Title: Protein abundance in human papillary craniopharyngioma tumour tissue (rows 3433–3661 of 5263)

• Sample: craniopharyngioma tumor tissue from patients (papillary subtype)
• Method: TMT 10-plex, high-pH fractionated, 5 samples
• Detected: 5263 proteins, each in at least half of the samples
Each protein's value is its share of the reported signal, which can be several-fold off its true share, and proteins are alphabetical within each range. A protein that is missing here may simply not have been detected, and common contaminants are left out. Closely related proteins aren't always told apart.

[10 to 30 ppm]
• A0A087WV05, c-Myc-binding protein
• A0A140VJP2, Testicular tissue protein Li 118
• A0A140VK08, Testicular secretory protein Li 8
• A8K3B9, Reticulon
• A8K3H0, cDNA FLJ75548, highly similar to Homo sapiens microfibrillar associated protein 5 (MFAP5), mRNA
• A8K4G2, Tyrosine-protein kinase
• A8K701, cDNA FLJ77574, highly similar to Homo sapiens iduronidase, alpha-L- (IDUA), mRNA
• A8K8A4, cDNA FLJ77640, highly similar to Homo sapiens copine II (CPNE2), mRNA
• A8K9E1, cDNA FLJ77957, highly similar to Homo sapiens HBS1-like (S. cerevisiae) (HBS1L), mRNA
• ABCC4, ATP-binding cassette sub-family C member 4
• ABCC5, ATP-binding cassette sub-family C member 5
• ACAP2, Arf-GAP with coiled-coil, ANK repeat and PH domain-containing protein 2
• ADAM17, ADAM metallopeptidase domain 17
• AGTRAP, Type-1 angiotensin II receptor-associated protein
• AHR, Aryl hydrocarbon receptor, isoform CRA_a
• AKAP8L, A-kinase anchor protein 8-like
• ANAPC7, Anaphase-promoting complex subunit 7
• ANKLE2, Ankyrin repeat and LEM domain-containing protein 2
• ANTXR2, Anthrax toxin receptor 2
• APOL1, APOL1 protein
• ATP2B3, PMCA3a
• ATP7A, Copper-transporting ATPase 1
• B2R582, cDNA, FLJ92374, highly similar to Homo sapiens C-type lectin domain family 3, member B (CLEC3B), mRNA
• B2R6D4, Phosphomannomutase
• B2R6S4, cDNA, FLJ93089, highly similar to Homo sapiens NCK adaptor protein 1 (NCK1), mRNA
• B2R780, cDNA, FLJ93320, highly similar to Homo sapiens angiopoietin-like 2 (ANGPTL2), mRNA
• B2R7D2, cDNA, FLJ93389, highly similar to Homo sapiens multiple inositol polyphosphate histidine phosphatase, 1 (MINPP1), mRNA
• B2RAM2, cDNA, FLJ94999, highly similar to Homo sapiens calpain 7 (CAPN7), mRNA
• B3KN15, cDNA FLJ13198 fis, clone NT2RP3004454, highly similar to Heparan sulfate 2-O-sulfotransferase 1 (EC 2.8.2.-)
• B3KQ21, cDNA FLJ32640 fis, clone SYNOV2001033, highly similar to U3 small nucleolar RNA-associated protein 6 homolog
• B4DF60, cDNA FLJ55960, highly similar to Protein transport protein Sec23A
• B4E0K4, cDNA FLJ58659, highly similar to Homo sapiens pre-B-cell leukemia transcription factor interacting protein 1 (PBXIP1), mRNA
• BMP2K, BMP-2-inducible protein kinase
• BPTF, Nucleosome-remodeling factor subunit BPTF
• BROX, BRO1 domain-containing protein BROX
• BUD31, Protein BUD31 homolog
• C16orf62, UPF0505 protein C16orf62
• C5AR1, C5a anaphylatoxin chemotactic receptor 1
• CADM4, Cell adhesion molecule 4
• CALHM5, Calcium homeostasis modulator protein 5
• CAMK1, Calcium/calmodulin-dependent protein kinase I
• CASP4, Caspase-4
• CCDC51, Mitochondrial potassium channel
• CDK9, Cyclin-dependent kinase 9
• CELF2, CUGBP Elav-like family member 2
• CEMIP2, Cell surface hyaluronidase CEMIP2
• CISD3, CDGSH iron-sulfur domain-containing protein 3, mitochondrial
• COA6, Cytochrome c oxidase assembly factor 6 homolog
• COG1, Conserved oligomeric Golgi complex subunit 1
• COG5, Conserved oligomeric Golgi complex subunit 5
• COLEC12, Collectin-12
• COMMD3-BMI1, COMMD3-BMI1 readthrough
• COX1, Cytochrome c oxidase subunit I
• COX6A1, Cytochrome c oxidase subunit 6A, mitochondrial
• CPVL, Carboxypeptidase
• DCUN1D1, DCN1-like protein 1
• DERL2, Derlin-2
• DGKZ, Diacylglycerol kinase zeta
• DHCR7, 7-dehydrocholesterol reductase isoform 1
• DKFZp686D17136, Uncharacterized protein DKFZp686D17136
• DLG5, Disks large homolog 5
• DNAJC25, DnaJ homolog subfamily C member 25
• DOCK1, Dedicator of cytokinesis protein 1
• DTX3L, E3 ubiquitin-protein ligase DTX3L
• E5KMT5, tRNA pseudouridine synthase
• ECM2, Extracellular matrix protein 2
• EHHADH, Peroxisomal bifunctional enzyme
• ELMO1, Engulfment and cell motility protein 1
• ELP6, Elongator complex protein 6
• ENPEP, Aminopeptidase
• EXOSC10, Exosome complex component 10
• F5-20, F5-20
• FABP7, Fatty acid-binding protein, brain
• FAM169A, Soluble lamin-associated protein of 75 kDa
• FBLIM1, Filamin-binding LIM protein 1
• FCGR2B, Low affinity immunoglobulin gamma Fc region receptor II-b
• FHL3, Four and a half LIM domains protein 3
• FRYL, Protein furry homolog-like
• FXR2, RNA-binding protein FXR2
• GABARAPL2, Gamma-aminobutyric acid receptor-associated protein-like 2
• GALNT7, N-acetylgalactosaminyltransferase 7
• GATD1, Glutamine amidotransferase-like class 1 domain-containing protein 1
• GHB2, Growth hormone B2
• GIT1, ARF GTPase-activating protein GIT1
• GMPR2, GMP reductase
• GMPS, GMP synthase [glutamine-hydrolyzing]
• GNL1
• GSTM2, Glutathione S-transferase
• HBE1, Globin B3
• HERC4, Probable E3 ubiquitin-protein ligase HERC4
• HID1, Protein HID1
• HMG20A, High mobility group protein 20A
• HSPB8, Heat shock protein beta-8
• IFI35, Interferon-induced 35 kDa protein
• IFIT5, Interferon-induced protein with tetratricopeptide repeats 5
• IGBP1, Immunoglobulin-binding protein 1
• IGKV4-1, Immunoglobulin kappa variable 4-1
• INTS3, Integrator complex subunit 3
• ITGA4, Integrin alpha-4
• JUNB, Transcription factor JunB
• LAMA1, Laminin subunit alpha-1
• LAMTOR2, Ragulator complex protein LAMTOR2
• LDAH, Lipid droplet-associated hydrolase
• LHB, Luteinizing hormone beta polypeptide
• LLGL1, Lethal(2) giant larvae protein homolog 1
• LPCAT4, Lysophospholipid acyltransferase LPCAT4
• LRCH4, Leucine-rich repeat and calponin homology domain-containing protein 4
• LRRK2, Leucine-rich repeat kinase 2
• LXN, Latexin
• MACROD1, ADP-ribose glycohydrolase MACROD1
• MAN1A1, Mannosyl-oligosaccharide 1,2-alpha-mannosidase IA
• MAN1A2, Mannosyl-oligosaccharide 1,2-alpha-mannosidase IB
• MCTS1, Malignant T-cell-amplified sequence 1
• METTL26, Methyltransferase-like 26
• MFSD5, Molybdate-anion transporter
• MRPL17, Large ribosomal subunit protein bL17m
• MRPL18, Large ribosomal subunit protein uL18m
• MRPL30, Large ribosomal subunit protein uL30m
• MRPL32, Mitochondrial ribosomal protein L32
• MRPS21, Small ribosomal subunit protein bS21m
• MRPS25, Small ribosomal subunit protein mS25
• MST1, Hepatocyte growth factor-like protein
• MUC5AC, Mucin 5AC, oligomeric mucus/gel-forming
• MYD88, Myeloid differentiation primary response protein MyD88
• NAPB, Beta-soluble NSF attachment protein
• NAT14, Probable N-acetyltransferase 14
• NCF1B, Putative neutrophil cytosol factor 1B
• NECAP2, Adaptin ear-binding coat-associated protein 2
• NKRF, NF-kappa-B-repressing factor
• NPEPL1, Probable aminopeptidase NPEPL1
• NSMCE3, Non-structural maintenance of chromosomes element 3 homolog
• OGDHL, 2-oxoglutarate dehydrogenase-like, mitochondrial
• OSBPL9, Oxysterol-binding protein-related protein 9
• PCBD1, Pterin-4-alpha-carbinolamine dehydratase
• PCBD2, Pterin-4-alpha-carbinolamine dehydratase 2
• PCNT, Pericentrin
• PHF14, PHD finger protein 14
• PHLDA3, Pleckstrin homology-like domain family A member 3
• PIPSL, Putative PIP5K1A and PSMD4-like protein
• PKP4, Plakophilin-4
• PLP1, Myelin proteolipid protein
• PLPP3, Phospholipid phosphatase 3
• PNKP, Bifunctional polynucleotide phosphatase/kinase
• POFUT1, GDP-fucose protein O-fucosyltransferase 1
• POLR1C, DNA-directed RNA polymerases I and III subunit RPAC1
• PPCS, Phosphopantothenate--cysteine ligase
• PPFIBP2, Liprin-beta-2
• PPP3CB, Serine/threonine-protein phosphatase 2B catalytic subunit beta isoform
• PRG2, Bone marrow proteoglycan
• PRKCI, Protein kinase C iota type
• PRMT3, PRMT3 protein
• PRPF38B, Pre-mRNA-splicing factor 38B
• PSEN1, Presenilin
• PTGR2, Prostaglandin reductase 2
• PTPRS, Receptor-type tyrosine-protein phosphatase S
• PYCR1, Pyrroline-5-carboxylate reductase 1, mitochondrial
• Q14014, PR310 c-K-ras protein
• Q8NCL6, cDNA FLJ90170 fis, clone MAMMA1000370, highly similar to Ig alpha-1 chain C region
• Q99785, Tumor protein p53-inducible protein 11
• Q9UL85, Myosin-reactive immunoglobulin kappa chain variable region
• Q9UL95, Myosin-reactive immunoglobulin heavy chain variable region
• RAB3D, Ras-related protein Rab-3D
• RABL3, Rab-like protein 3
• RARRES2, Retinoic acid receptor responder protein 2
• RBM22, Pre-mRNA-splicing factor RBM22
• REEP6, Receptor expression-enhancing protein 6
• RELCH, RAB11-binding protein RELCH
• RFC2, Replication factor C 2 isoform 1
• RFC4, Replication factor C subunit 4
• RFX1, MHC class II regulatory factor RFX1
• RHAG, Ammonium transporter Rh type A
• RIGI, Antiviral innate immune response receptor RIG-I
• RMND1, Required for meiotic nuclear division protein 1 homolog
• RNF170, E3 ubiquitin-protein ligase RNF170
• ROBO1, Roundabout homolog 1
• RRP1, RRP1 protein
• RRP7A, Ribosomal RNA-processing protein 7 homolog A
• SCYL2, SCY1-like protein 2
• SELENOP, Selenoprotein P
• SEPHS1, Selenide, water dikinase 1
• SMARCB1, SWI/SNF related, matrix associated, actin dependent regulator of chromatin, subfamily b, member 1, isoform CRA_c
• SNTB1, Beta-1-syntrophin
• SOAT1, Sterol O-acyltransferase 1
• SPI1, Transcription factor PU.1
• STK3, Serine/threonine-protein kinase 3
• STK39, STE20/SPS1-related proline-alanine-rich protein kinase
• SYNPO, Synaptopodin
• SYNPO2, Synaptopodin 2
• TBCA, Tubulin-specific chaperone A
• TCEA1, Transcription elongation factor A protein 1
• TEP1, Telomerase protein component 1
• TEX10, Testis-expressed protein 10
• TFIP11, Tuftelin-interacting protein 11
• TIMM29, Mitochondrial import inner membrane translocase subunit Tim29
• TLE5, TLE family member 5
• TMED8, Protein TMED8
• TMEM160, Transmembrane protein 160
• TMEM63A, Transmembrane protein 63A, isoform CRA_a
• TMEM68, DGAT1/2-independent enzyme synthesizing storage lipids
• TMEM94, Transmembrane protein 94
• TMEM97, Sigma intracellular receptor 2
• TMPPE, Transmembrane protein with metallophosphoesterase domain
• TNN, Tenascin-N
• TOMM40L, Mitochondrial import receptor subunit TOM40B
• TOR4A, Torsin-4A
• TPBG, Trophoblast glycoprotein
• TPMT, Thiopurine S-methyltransferase, isoform CRA_d
• TPST2, Tyrosylprotein sulfotransferase 2, isoform CRA_a
• TRAPPC12, Trafficking protein particle complex subunit 12
• TRIM21, E3 ubiquitin-protein ligase TRIM21
• TRIM56, E3 ubiquitin-protein ligase TRIM56
• TRIP4, Activating signal cointegrator 1
• TRNT1, tRNA nucleotidyl transferase, CCA-adding, 1, isoform CRA_b
• TRPV2, Transient receptor potential cation channel subfamily V member 2
• TSC1, Tuberous sclerosis 1 isoform A
• TSC2, Tuberin
• TTC38, Tetratricopeptide repeat protein 38
• UBFD1, Ubiquitin domain-containing protein UBFD1
• UBR1, E3 ubiquitin-protein ligase UBR1
• USP15, Ubiquitin carboxyl-terminal hydrolase 15
• USP47, Ubiquitin carboxyl-terminal hydrolase 47
• UTP15, U3 small nucleolar RNA-associated protein 15 homolog
• WBP2, WW domain-binding protein 2
• WDR13, WDR13 protein
• WDR19, WD repeat-containing protein 19
• WDR26, WD repeat-containing protein 26
• YIPF3, Protein YIPF3
• ZC3HDC1, Poly (ADP-ribose) polymerase family, member 12, isoform CRA_b
• ZMYND11, Zinc finger MYND domain-containing protein 11